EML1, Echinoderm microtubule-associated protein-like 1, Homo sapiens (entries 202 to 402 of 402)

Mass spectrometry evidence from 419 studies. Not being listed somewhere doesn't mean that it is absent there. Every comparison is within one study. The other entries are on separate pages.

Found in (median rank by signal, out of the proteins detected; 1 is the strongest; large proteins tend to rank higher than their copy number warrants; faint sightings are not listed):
* articular chondrocytes [no. 3600 of 7200 (1 study)]
* kidney endothelial cells [no. 4000 of 8500 (1 study)]
* diffuse intrinsic pontine glioma cells [no. 2800 of 4100 (1 study)]
* HFFF-TERT fibroblasts (Homo sapiens with human cytomegalovirus) [no. 3300 of 5800 (1 study)]
* liver [no. 3000 of 4900 (7 studies, 2200 to 3600)]
* MDA-MB-231 cells [no. 3400 of 5900 (4 studies, 1900 to 6500)]
* PC-3 cells [no. 3800 of 7500 (4 studies, 3300 to 4200)]
* NCI-H1568 cells [no. 3800 of 7200 (1 study)]
* induced pluripotent stem cells [no. 3900 of 7700 (9 studies, middle half 2900 to 4800)]
* TIG-3 cells [no. 3700 of 6700 (1 study)]
* iPSC-derived cardiac cells [no. 3800 of 6800 (1 study)]
* SKOV3-IP1 cells [no. 3600 of 6300 (1 study)]
* kidney tubules [no. 3200 of 5000 (1 study)]
* cultured adipocytes [no. 3600 of 6000 (1 study)]
* HEK293 cells [no. 3900 of 7200 (17 studies, middle half 2900 to 4300)]
* iPSC-derived midbrain progenitor cells [no. 3800 of 6700 (1 study)]
* H9 embryonic stem cells [no. 3100 of 4600 (1 study)]
* skull [no. 3300 of 5100 (1 study)]
* liver metastasis [no. 3900 of 7000 (1 study)]
* HEK293T cells [no. 4000 of 7300 (15 studies, middle half 3700 to 4400)]
* giant cell tumor of bone cells [no. 4000 of 7000 (1 study)]
* dermal lymphatic endothelial cells [no. 3200 of 4600 (1 study)]
* substantia nigra [no. 3400 of 5000 (2 studies, 3200 to 3500)]
* transplanted colon organoids [no. 3900 of 6700 (1 study)]
* proximal tubular epithelial cells [no. 3800 of 6400 (1 study)]
* T-REx-293 cells [no. 4000 of 7100 (2 studies, 3400 to 4600)]
* entorhinal cortex [no. 3300 of 4800 (1 study)]
* HAP1 cells [no. 4400 of 8500 (3 studies, 2700 to 5500)]
* A2780 cells [no. 3800 of 6100 (2 studies, 3300 to 4300)]
* germinal vesicle oocytes [no. 3800 of 6000 (1 study)]
* lung tumor [no. 4000 of 6800 (2 studies, 3900 to 4100)]
* cancer cell lines [no. 4200 of 7300 (1 study)]
* melanoma [no. 4200 of 7300 (1 study)]
* LM2 cells [no. 4300 of 7400 (1 study)]
* hESC-derived organoids [no. 4200 of 7200 (1 study)]
* medulloblastoma [no. 4400 of 7700 (2 studies, 3600 to 5100)]
* Flp-In 293 cells [no. 4400 of 7700 (1 study)]
* A549-ACE2 cells (Homo sapiens with Severe acute respiratory syndrome-related coronavirus) [no. 3800 of 5700 (1 study)]
* metastatic pancreatic ductal adenocarcinoma tumor [no. 4200 of 7000 (1 study)]
* breast [no. 4300 of 7300 (1 study)]
* BE(2)-C cells [no. 4400 of 7400 (1 study)]
* D283 Med cells [no. 5000 of 9600 (1 study)]
* KCNR cells [no. 4800 of 8700 (1 study)]
* OVCAR-8 cells [no. 4200 of 6600 (1 study)]
* fibroblasts (Homo sapiens with human cytomegalovirus) [no. 4200 of 6600 (1 study)]
* colon organoids [no. 4200 of 6800 (1 study)]
* colorectal tumor [no. 5100 of 10000 (1 study)]
* VCaP cells [no. 4300 of 7100 (1 study)]
* NCI-H2030 cells [no. 4100 of 6200 (1 study)]
* T47D cells [no. 4300 of 6900 (1 study)]
* BLM cells [no. 4600 of 7700 (1 study)]
* breast tumor [no. 4300 of 6700 (1 study)]
* Ishikawa cells [no. 4300 of 6800 (1 study)]
* jejunal mucosa [no. 4300 of 6400 (1 study)]
* QBI-293 cells [no. 4500 of 7000 (1 study)]
* hepatic stellate cells [no. 4300 of 6400 (1 study)]
* renal proximal tubular epithelial cells [no. 4700 of 7500 (1 study)]
* HT-1080 cells [no. 5100 of 8900 (1 study)]
* lymphoma cell lines [no. 5200 of 9100 (1 study)]
* SK-MEL-147 cells [no. 4900 of 8000 (1 study)]
* SW1990 cells [no. 4600 of 7000 (1 study)]
* 293T cells (Homo sapiens with Severe acute respiratory syndrome coronavirus 2) [no. 4800 of 7600 (1 study)]
* renal proximal tubular epithelial cells (Homo sapiens with BK polyomavirus) [no. 4800 of 7500 (1 study)]
* cultured cancer cells [no. 5100 of 8300 (1 study)]
* 293T cells [no. 4900 of 7600 (1 study)]
* Calu-3 cells (Homo sapiens with Severe acute respiratory syndrome coronavirus 2) [no. 4900 of 7400 (1 study)]
* trophectoderm-like cells [no. 5300 of 8600 (1 study)]
* medulloblastoma tumor [no. 5200 of 8300 (1 study)]
* ovarian tumor [no. 5200 of 8100 (2 studies, 4300 to 6100)]
* OPM-2 cells [no. 5200 of 8100 (1 study)]
* iPSC-derived cardiomyocytes [no. 5400 of 8600 (2 studies, 4100 to 6800)]
* HCT116 cells [no. 5500 of 8700 (2 studies, 4500 to 6500)]
* LS180 cells [no. 6200 of 11000 (1 study)]
* MD55A3 cells [no. 5300 of 7700 (1 study)]
* HepG2 cells [no. 5400 of 7800 (3 studies, 590 to 5700)]
* MDA-MB-468 cells [no. 7200 of 11000 (1 study)]

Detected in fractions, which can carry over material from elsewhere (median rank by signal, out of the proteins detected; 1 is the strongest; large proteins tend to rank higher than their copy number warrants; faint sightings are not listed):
* fibroblasts, cytosol [no. 970 of 6100 (1 study)]
* fibroblasts, cytosol (Homo sapiens with Murine respirovirus) [no. 1000 of 5900 (1 study)]
* iPSC-derived motor neurons, synaptosomes [no. 830 of 3300 (1 study)]
* fibroblasts, organelles [no. 1400 of 6700 (1 study)]
* fibroblasts, organelles (Homo sapiens with Murine respirovirus) [no. 1400 of 6700 (1 study)]
* engineered vascular tissue, soluble extract [no. 1700 of 8100 (1 study)]

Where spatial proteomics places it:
* nucleus/chromatin (UniProt gives cytoplasm and perinuclear region) [U2OS cells]
* ribosome [SGBS adipocytes]
* cytosol [SGBS preadipocytes]
* ribosome and other large protein complexes [A549 cells]
* proteasome [A549 cells]

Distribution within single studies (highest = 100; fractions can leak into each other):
* central nervous system cancer cell lines 100, kidney cancer cell lines 67, bone cancer cell lines 66, thyroid cancer cells 56, down to stomach cancer cell lines 14
* MCF7 cells 100, BT-549 cells 36, LCC2 cells 27, HCC70 cells 23, down to HCC1187 cells 15
* MDA-MB-157 cells 100, CAL-51 cells 97, MCF7 cells 75, HCC1419 cells 51, down to BT-20 cells 33
* BT-549 cells 100, SUM185PE cells 54, HCC2157 cells 48, HCC1937 cells 41, down to MDA-MB-468 cells 23
* foreskin fibroblasts 100, embryoid bodies 84, induced pluripotent stem cells 39
* embryoid bodies 100, foreskin fibroblasts 71, embryonic stem cells 46
* TT cells 100, COR-L24 cells 33, KYSE-270 cells 1
* stromal vascular fraction 100, white adipose tissue 60, adipocytes 20
* HLE cells 100, HLF cells 96, PLC/PRF/5 cells 72, Huh7 cells 56, down to HuH-6 cells 5
* MCF7 cells 100, LPS141 cells 81, BLM cells 55, SK-MEL-147 cells 47, down to NCI-H1975 cells 22
* PANC-1 cells 100, SW1990 cells 33, MIA PaCa-2 cells 29
* GAMG cells 100, A549 cells 22, HEK293 cells 18, LNCaP cells 4, down to Jurkat cells 1
* HLE cells 100, HLF cells 95, PLC/PRF/5 cells 72, Huh7 cells 56, down to PH5CH-LTm cells 4

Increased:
* human 22Rv1 prostate cancer cells vs human RWPE-1 benign prostate epithelial cells; 22Rv1 prostate cancer cells vs benign RWPE-1 cells, both in MEM: quantified only in 22Rv1 (n=3)
* human ASC/TERT1 adipose-derived mesenchymal stem cells carrying an empty vector; osteogenic induction for 14 days vs growth medium (day 0), mock control cells: 2-fold (n=3)
* human ASC/TERT1 adipose-derived mesenchymal stem cells carrying a control shRNA vector; osteogenic induction for 14 days vs growth medium (day 0), control shRNA cells: 1.6-fold (n=3)
* human CHLA-10 Ewing sarcoma cells with doxycycline-inducible EWSR1-FLI1 shRNA; doxycycline-induced EWSR1-FLI1 knockdown vs untreated: 1.8-fold (n=3)
* 10-week cortical organoids differentiated from human induced pluripotent stem cells vs human induced pluripotent stem cells (UCLiOO017-A-1 line); cortical organoids (IDMA medium) vs undifferentiated iPSCs: 7.9-fold (n=3)
* 10-week cortical organoids differentiated from human induced pluripotent stem cells vs human induced pluripotent stem cells (UCLiOO017-A-1 line); cortical organoids (BrainPhys medium) vs undifferentiated iPSCs: 2.7-fold (n=3)
* embryoid bodies differentiated from human hi12 iPSCs vs human hi12 induced pluripotent stem cells; embryoid bodies vs iPSCs: 2-fold (n=3)
* embryoid bodies differentiated from human H9 embryonic stem cells vs human H9 embryonic stem cells; embryoid body differentiation vs undifferentiated stem cells: 2.1-fold (n=3)
* human EW-1 Ewing sarcoma cells with doxycycline-inducible EWSR1-FLI1 shRNA; doxycycline-induced EWSR1-FLI1 knockdown vs untreated: 1.7-fold (n=3)
* human imBMEP-A immortalized bone marrow erythroid progenitor cells; day 7 vs day 0 of differentiation: 5.7-fold (n=8)
* human hiPSC-derived Ngn2-induced neurons vs human hiPSCs; Ngn2-induced neurons (18 days) vs hiPSCs: 5.7-fold (n=2)
* H9 human embryonic stem cells differentiating into induced neurons by NGN2 induction; day 2 vs day 0 of neuronal differentiation: 1.7-fold (n=2)
* H9 human embryonic stem cells differentiating into induced neurons by NGN2 induction; day 4 vs day 0 of neuronal differentiation: 2.1-fold (n=2)
* H9 human embryonic stem cells differentiating into induced neurons by NGN2 induction; day 6 vs day 0 of neuronal differentiation: 2.5-fold (n=2)
* H9 human embryonic stem cells differentiating into induced neurons by NGN2 induction; day 8 vs day 0 of neuronal differentiation: 2.3-fold (n=2); this study has 2 more such comparisons
* human iPSC-derived NGN2-induced glial-free excitatory neurons (igNeurons) differentiated from iPSCs; 9 days of differentiation vs undifferentiated iPSCs: 2.6-fold (n=3)
* human iPSC-derived NGN2-induced glial-free excitatory neurons (igNeurons) differentiated from iPSCs; day 40 neurons vs undifferentiated iPSCs: 6.4-fold (n=3)
* human iPSC-derived cells carrying doxycycline-inducible NGN2, cultured feeder-free; day 7 of neuronal induction vs undifferentiated iPSCs: 3.4-fold (n=3)
* human iPSC-derived cells carrying doxycycline-inducible NGN2, cultured feeder-free; day 14 of neuronal induction vs undifferentiated iPSCs: 4.4-fold (n=3)
* human iPSC-derived cardiomyocytes; day 60 vs day 5 of maturation, wild type: 4.2-fold (n=3)
* human KOLF2.1J iPSCs differentiated into neurons in culture; day 3 of neuronal differentiation vs undifferentiated iPSCs: 3-fold (n=5)
* human KOLF2.1J iPSCs differentiated into neurons in culture; day 7 of neuronal differentiation vs undifferentiated iPSCs: 2.5-fold (n=5)
* human KOLF2.1J iPSCs differentiated into neurons in culture; day 10 of neuronal differentiation vs undifferentiated iPSCs: 4.3-fold (n=5)
* human KOLF2.1J iPSCs differentiated into neurons in culture; day 14 of neuronal differentiation vs undifferentiated iPSCs: 6.1-fold (n=5); this study has 2 more such comparisons
* immortalized human KM155C25 skeletal muscle satellite cells; differentiation day 1 (24 h) vs proliferating myoblasts (day -1): 1.3-fold (n=3)
* human LNCaP prostate cancer cells vs human RWPE-1 benign prostate epithelial cells; LNCaP prostate cancer cells vs benign RWPE-1 cells, both in MEM: quantified only in LNCaP (n=3)
* human LNCaP cells grown in charcoal-stripped serum medium; 10 nM R1881 vs ethanol vehicle: 2.4-fold (n=3)
* human LUHMES cells differentiated towards neurons in culture; day 15 of differentiation vs day 0, wild type: 3.3-fold (n=3)
* human MCF7 breast cancer cells; STARD7 shRNA knockdown vs control shRNA: quantified only in STARD7 knockdown (n=3)
* hSYN1::dTomato-positive cells FACS-sorted from telencephalic organoids grown from human H9 dual reporter stem cells; day 120 vs day 40 in hSYN1::dTomato+ neurons: 1.6-fold (n=3)
* human OCI-Ly18 diffuse large B cell lymphoma cells; DOT1L inhibitor plus EZH2 inhibitor vs DMSO: quantified only in Combination (n=4)
* human PC3 prostate cancer cells vs human RWPE-1 benign prostate epithelial cells; PC3 prostate cancer cells vs benign RWPE-1 cells, both in MEM: quantified only in PC3 (n=3)
* human SH-SY5Y neuroblastoma cells; differentiated vs undifferentiated, wild type: 2.4-fold (n=3)
* human pluripotent stem cells differentiating into cerebral organoids; 4 days vs 0 min of differentiation: 1.5-fold (n=4)
* human pluripotent stem cells differentiating into cerebral organoids; 8 days vs 0 min of differentiation: 1.5-fold (n=4)
* tissue-engineered human veins; reconditioning with whole blood vs decellularized: 1.4-fold (n=15)

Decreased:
* surgically resected breast tissue from patients with triple-negative breast cancer; triple-negative breast tumor vs matched adjacent non-tumor tissue: 1.8-fold (n=9)
* brain microvessels isolated from post-mortem human cortex; development group (neonates and infants) vs children and adults: 2.8-fold (n=10)
* extracellular vesicles isolated from the interstitium of human colon tissue; colon tumour vs non-tumour mucosa: 3.9-fold (n=10)
* formalin-fixed paraffin-embedded tissue from colorectal cancer patients; primary colorectal cancer tumour vs normal colon tissue: 4-fold (n=16)
* colon tissue from colorectal cancer patients; colorectal cancer tumor vs adjacent normal tissue: 2.5-fold (n=45)
* colorectal adenocarcinoma tissue of colorectal cancer patients vs colonic mucosa of colorectal cancer patients; colorectal adenocarcinoma vs matched benign colonic mucosa: 5.5-fold (n=15)
* human neocortex-derived neuroepithelial stem cell cultures; 30 days of differentiation vs undifferentiated stem cells: 1.6-fold (n=3)
* human neocortex-derived neuroepithelial stem cell cultures; 60 days of differentiation vs undifferentiated stem cells: 1.5-fold (n=3)
* human neocortex-derived neuroepithelial stem cell cultures; 90 days of differentiation vs undifferentiated stem cells: 2.2-fold (n=3)
* adipocytes differentiated in culture from stromal vascular fraction cells of human subcutaneous adipose tissue; rosiglitazone vs solvent control: 1.6-fold (n=7)
* microdissected parenchymal regions of pancreas from pancreatic ductal adenocarcinoma patients; neoplastic parenchyma vs histologically healthy acinar parenchyma: 6.7-fold (n=9)
* laser-microdissected epithelial cells from human fallopian tube lesions and high-grade serous carcinoma; STIL vs FOXJ1-negative epithelium: 1.6-fold (n=8)
* laser-microdissected epithelial cells from human fallopian tube lesions and high-grade serous carcinoma; p53 signature vs FOXJ1-negative epithelium: 1.6-fold (n=5)
* laser-microdissected epithelial cells from human fallopian tube lesions and high-grade serous carcinoma; invasive carcinoma vs FOXJ1-negative epithelium: 1.7-fold (n=6)
* human HEK293 cells grown on glucose medium; Orf9b expression vs mock, in TOM70 knockdown cells: quantified only in TOM70 KD mock (n=4)
* human HEK293T cells; chronic heat stress 39 °C for 4 days vs 37 °C, wild type: 1.6-fold (n=3)
* human HEK293T cells; chronic heat stress 39 °C for 4 days vs 37 °C, Hsp90α knockout: 1.7-fold (n=3)
* human HEK293T cells; cysteine-free medium vs complete medium (24 h): 1.9-fold (n=4)
* human HEK293T cells; MG132 vs DMSO in cysteine-free medium: 1.9-fold (n=4)
* human HFF-1 foreskin fibroblasts; HCMV infection (48 h) vs mock, in wild-type cells: 1.6-fold (n=4)
* human HFF-1 foreskin fibroblasts; HCMV infection (72 h) vs mock, in wild-type cells: 1.8-fold (n=4)
* human HFF-1 foreskin fibroblasts; HCMV infection (72 h) vs mock, in ZAP knockout cells: 1.6-fold (n=4)
* proliferative early-passage human IMR90 lung fibroblasts; DMAG-17 (3 days) vs untreated: 1.6-fold (n=3)
* human induced pluripotent stem cells 201B7 vs human dermal fibroblasts HDF1388 in culture; iPSC 201B7 vs parental dermal fibroblasts: 4.7-fold (n=3)
* infrarenal abdominal aorta tissue from human adults; aneurysm tissue without thrombus vs control aorta: 4.7-fold (n=5)
* human induced pluripotent stem cells differentiated into keratinocytes in culture; passage 0 vs day 17 of differentiation: 2-fold (n=5)
* human Ff-I01 iPSCs differentiated into hepatocyte-like cells in 2D culture; day 7 of differentiation vs day 0 iPSCs: 1.8-fold (n=3)
* human Ff-I01 iPSCs differentiated into hepatocyte-like cells in 2D culture; day 17 of differentiation vs day 0 iPSCs: 2-fold (n=2)
* liver tissue from patients with hepatocellular carcinoma; hepatocellular carcinoma tumor vs adjacent non-tumor tissue: 3-fold (n=124)
* lung tissue biopsies from adult patients; idiopathic pulmonary fibrosis vs control: 1.6-fold (n=11)
* lung tissue of non-small cell lung cancer patients; lung tumor vs normal tumor-adjacent tissue: 2.8-fold (n=25)
* human ReNcell neural stem cells differentiated into neurons; day 18 vs day 0 of neuronal induction, 3D culture: 1.6-fold (n=2)
* human RPE1 cells arrested in G1 with palbociclib; enlarged cells vs contact-inhibited cells, both in palbociclib for 6 days: 1.3-fold (n=3)
* human SH-SY5Y neuroblastoma cells; differentiation for 10 days vs undifferentiated, wild type: 3.6-fold (n=3)
* human WERI-RB1 retinoblastoma cells; etoposide-resistant WERI-ETOR vs parental WERI-RB1: 1.6-fold (n=5)

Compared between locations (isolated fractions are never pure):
* Homo sapiens; primary adipocytes vs stromal vascular fraction: 4.9-fold lower (n=7)
* Homo sapiens; cancer-associated fibroblasts vs cancer cell lines: 11-fold higher (n=3)
* microdissected layers of human developing neocortex; cortical plate vs ventricular zone: 7.3-fold higher (n=4, technical repeats)
* laser-microdissected epithelial cells from human fallopian tube lesions and high-grade serous carcinoma; FOXJ1-positive vs FOXJ1-negative epithelium: 1.6-fold higher (n=25)
* Homo sapiens; fibroblasts vs iPSCs: 2.3-fold higher (n=3)
* Homo sapiens; foreskin fibroblasts vs H9 embryonic stem cells: 1.5-fold higher (n=3)
* human HEK293T cells expressing cleavable epitope-tagged REEP5; microsomes vs cell lysate: 1.4-fold lower (n=3)
* Homo sapiens; HLE cells vs PH5CH hepatocytes: 17-fold higher (n=3)
* Homo sapiens; HUVECs vs iPSCs: 3.6-fold higher (n=3)
* Homo sapiens iPSC-derived cortical neurons; neurites vs somata, wild-type ZNF804A: 2.1-fold higher (n=5)
* human neural stem cells; nucleus vs cytosol: 1.9-fold lower (n=4)
* Homo sapiens; hSYN1::dTomato+ neurons vs SOX2::EGFP+ progenitors at day 40: 1.6-fold lower (n=3)
* Homo sapiens; hSYN1::dTomato+ neurons vs SOX2::EGFP+ progenitors at day 60: 1.7-fold higher (n=3)
* Homo sapiens; hSYN1::dTomato+ neurons vs SOX2::EGFP+ progenitors at day 90: 1.4-fold higher (n=3)
* Homo sapiens; hSYN1::dTomato+ neurons vs SOX2::EGFP+ progenitors at day 120: 1.5-fold higher (n=3)
* Homo sapiens; ductal organoids vs exocrine tissue: 3.5-fold lower (n=2)
* Homo sapiens; whole adipose tissue vs stromal vascular fraction: 1.5-fold lower (n=7)

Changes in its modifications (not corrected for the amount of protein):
* S113 phosphorylation (O00423): human HCT116 cells; Salmonella infection (30 min) vs uninfected: 1.6-fold higher (n=3)
* S113 phosphorylation (O00423): human HCT116 cells; Salmonella infection (2 h) vs uninfected: 1.7-fold higher (n=3)
* S113 phosphorylation (O00423): human retinal pigment epithelial cells; USP7 inhibitor (2 h) vs untreated: 1.8-fold higher (n=3)
* S113 phosphorylation (O00423): human retinal pigment epithelial cells; USP7 inhibitor (4 h) vs untreated: 1.8-fold higher (n=2)
* S113 phosphorylation (O00423): human retinal pigment epithelial cells; okadaic acid vs untreated: 2.2-fold higher (n=3)
* S113 phosphorylation (O00423): human pluripotent stem cells differentiating into cerebral organoids; 8 days vs 0 min of differentiation: 1.5-fold higher (n=4)
* S135 phosphorylation (O00423): human pluripotent stem cells differentiating into cerebral organoids; 4 days vs 0 min of differentiation: 1.5-fold higher (n=4)
* S135 phosphorylation (O00423): human pluripotent stem cells differentiating into cerebral organoids; 8 days vs 0 min of differentiation: 1.5-fold higher (n=4)
* S140 phosphorylation (O00423): human PANC-1 pancreatic carcinoma cells; vvDD-IL2 vaccinia virus infection vs mock: 1.5-fold lower (n=4)
* S147 phosphorylation (O00423): human pluripotent stem cells differentiating into cerebral organoids; 1 day vs 0 min of differentiation: 1.7-fold higher (n=4)
* S147 phosphorylation (O00423): human pluripotent stem cells differentiating into cerebral organoids; 4 days vs 0 min of differentiation: 2.4-fold higher (n=4)
* S147 phosphorylation (O00423): human pluripotent stem cells differentiating into cerebral organoids; 8 days vs 0 min of differentiation: 2.3-fold higher (n=4)
* S151 phosphorylation (O00423): human PANC-1 pancreatic carcinoma cells; vvDD-IL2 vaccinia virus infection vs mock: 2-fold higher (n=4)